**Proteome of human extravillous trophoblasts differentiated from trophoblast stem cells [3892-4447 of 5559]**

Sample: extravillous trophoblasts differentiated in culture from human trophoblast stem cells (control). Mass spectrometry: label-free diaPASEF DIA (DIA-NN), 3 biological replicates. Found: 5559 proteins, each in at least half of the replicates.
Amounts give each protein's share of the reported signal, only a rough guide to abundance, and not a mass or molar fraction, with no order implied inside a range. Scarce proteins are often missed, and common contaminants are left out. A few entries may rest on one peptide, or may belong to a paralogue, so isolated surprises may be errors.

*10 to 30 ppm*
  AAGAB
  ABCB5/ABCB6
  ACAD8
  ACBD6
  ACOT4
  ACP2
  ADGRG1
  ADGRL2
  ADO
  AGPAT5
  AHCTF1
  AK6
  AKAP13
  AKAP17A
  AKAP9
  AKT2
  ALDH3B1/ALDH3B2
  ALG10B/ALG10
  ALPL
  ANAPC1
  ANKRD13A
  ANP32E
  ARAF
  ARFRP1
  ARHGAP44/ARHGAP17
  ARHGEF5
  ARIH2
  ARL6IP4
  ARMC6
  ARMH3
  ARRDC1
  ASAP1
  ATE1
  ATG12
  ATP6V1F
  ATP7B
  ATP9A
  ATPAF2
  ATXN3
  B4GALT7
  B4GAT1
  BCAR1
  BCAS2
  BCAS3
  BCKDK
  BGN
  BIRC6
  BLOC1S1
  BLOC1S4
  BRAF
  BRI3BP
  BSDC1
  BUD31
  C11orf98
  C17orf75
  C1orf122
  C8orf82
  CAAP1
  CAMSAP2
  CARD16
  CASP7
  CAVIN1
  CC2D1B
  CCND3
  CCNDBP1
  CCNYL1
  CCZ1/CCZ1B
  CDC42BPG
  CDC42EP1
  CDC42EP4
  CDK5
  CDS1
  CDS2
  CERT1
  CHMP5
  CHPF
  CHTOP
  CHUK
  CHURC1
  CIAO2A
  CKM/CKB
  CLN5
  CLN8
  CMSS1
  CMTM4
  CNOT7
  COA6
  COBL
  COMMD10
  COMMD5
  COMMD9
  COQ5
  COQ7
  COQ8A
  COX14
  COX15
  CPT1A
  CRELD1
  CRIPT
  CRISPLD2
  CRPPA
  CSNK1G2/CSNK1G1/CSNK1G3
  CTPS2
  CTR9
  CTTNBP2NL
  CWC15
  CYFIP2
  CYP2S1
  CYTH3/CYTH1/CYTH2
  DAPK1
  DAPK3
  DDX51
  DDX56
  DDX60
  DHRS2
  DHX16
  DHX36
  DIAPH3
  DICER1
  DIMT1
  DMAC2L
  DMAP1
  DNAAF10
  DNAAF5
  DNAJB14
  DOCK10/DOCK9
  DR1
  DTX3L
  DUSP9
  DVL3
  DYNLT1
  ECHDC2
  ECSIT
  EFR3A
  EHBP1
  EHHADH
  EIF4E2
  ELL
  EML1/EML2/EML5/…
  ENO2
  EP300/CREBBP
  EPHB4
  ERAL1
  ERBB2
  ERCC3
  ERVV-2
  EXOSC10
  EXOSC7
  FAM3A
  FAM83B
  FAM83G
  FAM98A
  FASTKD2
  FAT2
  FBLN2
  FHOD1
  FMNL1/FMNL2
  FN3K
  FNBP4
  FNTB
  FOCAD
  FXYD3
  FYB1
  GALNT6
  GATA3
  GATD1
  GCC2
  GEMIN6
  GFER
  GGCX
  GIT2
  GLIPR2
  GNPAT
  GOLPH3L
  GPC4
  GPHN
  GPRC5A
  GPRC5C
  GRAMD2B
  GRB7
  GREB1L
  GRWD1
  GSDMD
  GTF3C2
  GTF3C4
  GTPBP1
  GUF1
  GUSB
  HACL1
  HAX1
  HEATR3
  HEG1
  HELZ2
  HERC5
  HERPUD1
  HIKESHI
  HIP1
  HMCES
  HMGCR
  HNRNPLL
  HOMER1
  HPF1
  HS2ST1
  HSDL1
  HSPBAP1
  HTRA1
  ICMT
  IFI6
  IL18
  IMPACT
  IMPDH1
  INTS1
  INTS8
  IPO11
  IRF6
  IRF9
  ITGB5
  ITPKC
  JUND
  KDELR3
  KDM3B
  KIF13B
  KNOP1
  KNTC1
  KRR1
  LACTB
  LAMA4
  LAMB3
  LAMC2
  LAMTOR1
  LCLAT1
  LEO1
  LGR4
  LLGL1
  LPCAT2
  LRCH4
  MAEA
  MAGED1
  MAMDC2
  MAP2K6
  MAP4K5
  MARCKSL1
  MCM3AP
  MCMBP
  MDN1
  MECP2
  MED17
  MED18
  MED23
  MEPCE
  METAP2
  METTL13
  METTL3
  MFN1
  MFSD4B
  MGAT3
  MGME1
  MIA2/CTAGE1
  MIEF1
  MINDY3
  MINPP1
  MIOS
  MIPEP
  MKI67
  MLH1
  MOCS2
  MOSPD2
  MPG
  MPP7
  MRPL20
  MRPL28
  MRPL34
  MRPL40
  MRPL49
  MRPS11
  MRS2
  MSH3
  MSI2
  MSTO1
  MT-ND2
  MTIF2
  MTMR2
  MTMR6
  MTPAP
  MYD88
  MYO5A
  NAA30
  NAALAD2
  NABP1/NABP2
  NAGLU
  NBAS
  NCAPG
  NCAPH
  NCKIPSD
  NDN
  NDUFS6
  NEK6
  NEK7
  NELFA
  NELFCD
  NFXL1
  NISCH
  NMD3
  NNT
  NOL10
  NOMO1
  NPC1
  NR2C2AP
  NR2F6
  NRF1
  NSUN5
  NTAN1
  NUB1
  NUDCD3
  NUDT16L1
  NUDT3
  NUDT9
  OAS2
  OAS3
  OPHN1
  ORC4
  ORC5
  OSBPL3
  OTUD4
  OTUD6B
  PAK1IP1
  PAK4
  PANK4
  PARD3
  PARP12
  PARP9
  PEX13
  PEX5
  PGAP6
  PHAF1
  PHF6
  PI4K2A
  PI4KB
  PIEZO1
  PIK3C3
  PIP5K1B/PIP5K1C/PIP5K1A
  PLA2G15
  PLEKHA5
  PLXNA3/PLXNA1
  POLB
  POLD2
  POLG2
  POLR2F
  POLR2G
  POLR3A
  POLR3C
  PPAN
  PPFIA1
  PPIL4
  PPM1F
  PPOX
  PPP1R8
  PPP1R9B
  PPP6R1
  PRAMEF22/PRAMEF19/PRAMEF18
  PREPL
  PRKCB/PRKCA/PRKCQ/…
  PRKCI
  PRP4K
  PRRC2A
  PSMD10
  PTDSS1
  PTN
  PTPRE
  PXMP2
  PYCR3
  QRSL1
  QSOX2
  RAB11FIP4
  RAB27B/RAB27A
  RAB33B
  RABGEF1
  RALGAPB
  RANBP10
  RAPGEF1
  RASAL2
  RASSF2
  RBM15
  RBM27
  RBM33
  RBM5
  RCC1L
  RDH10
  REEP1
  RETREG3
  RFK
  RGS10
  RHPN2
  RIN3
  RNF40
  RPAP1
  RPAP3
  RPP38
  RPS6KB1
  RRP15
  S1PR2
  SAAL1
  SAP30BP
  SCPEP1
  SEC22A
  SEPTIN3
  SERINC1
  SESTD1
  SFSWAP
  SFT2D3
  SFXN4
  SGPL1
  SGSH
  SH2D3A
  SH3GL3
  SH3YL1
  SHPK
  SIGLEC5/SIGLEC14
  SIK3
  SKAP2
  SLAIN2
  SLC15A2
  SLC25A17
  SLC25A19
  SLC25A20
  SLC30A5
  SLC31A1
  SLC35A2
  SLC35E1
  SLC37A4
  SLC38A7
  SLC39A10
  SLC39A7
  SLC4A7
  SLC67A1
  SLC6A2/SLC6A6/SLC6A8/…
  SMAP
  SMARCA4
  SMG1
  SMG8
  SMIM1
  SMIM7
  SNAPIN
  SNRNP27
  SNX4
  SPG7
  SPPL2A
  SPPL2B
  SRA1
  SRPK2/SRPK1/SRPK3
  SRSF10
  SSH3
  ST14
  STAG2/STAG1
  STAM
  STARD3NL
  STAT5B
  STRN4
  STX17
  SUGP1
  SULF2
  SURF1
  SUZ12
  SVIL
  SYAP1
  TAB1
  TAF15
  TARBP2
  TBC1D2
  TBC1D5
  TBL1XR1
  TCAF2
  TCIRG1
  TEX30
  TFB1M
  THEM4
  THYN1
  TIMM21
  TIMP2
  TINAGL1
  TJAP1
  TJP3
  TKFC
  TLE5
  TMBIM6
  TMEM120A
  TMEM181
  TMEM201
  TMEM223
  TMPPE
  TOLLIP
  TOM1L2
  TPRG1L
  TPRKB
  TRAF2
  TRAPPC11
  TRAPPC8
  TRIM24
  TRIM71
  TRIP4
  TRMT1L
  TRMT2A
  TRMT5
  TRMT6
  TRRAP
  TSPAN13
  TSPAN6
  TSPY1/TSPY9/TSPY2/…
  TSR2
  TTC4
  TUBGCP3
  TUT7
  UBAP2
  UBE2F
  UBE2L6
  UBE4A
  UBXN6
  UFSP2
  UPF2
  USP32
  USP48
  UTP15
  UTP20
  UTP4
  UTP6
  VCPIP1
  VHL
  VIPAS39
  VLDLR
  VPS13A
  VPS51
  VTI1B
  WDHD1
  WDR33
  WDR48
  WDR70
  WDR89
  WDR91
  WIPF2
  WNT7A
  WTAP
  XAB2
  XPC
  XPNPEP3
  YLPM1
  YTHDC1
  YTHDC2
  ZC3H11A
  ZC3H14
  ZFR
  ZFYVE16
  ZFYVE21
  ZMYND8
  ZNF326
  ZNF598
  ZW10